Oryza sativa PRMT1 – Protein arginine N-methyltransferase 1

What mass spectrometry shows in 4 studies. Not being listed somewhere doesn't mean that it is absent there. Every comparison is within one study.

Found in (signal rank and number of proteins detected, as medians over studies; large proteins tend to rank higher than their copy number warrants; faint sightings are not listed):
• leaf  no. 2000 of 7500 (3 studies, 2000 to 4100)
• seedling  no. 2100 of 4200 (1 study)
• seed  no. 3000 of 6000 (1 study)

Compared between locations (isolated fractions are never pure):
• Oryza sativa | seed vs leaf | 1.8-fold lower (n=3)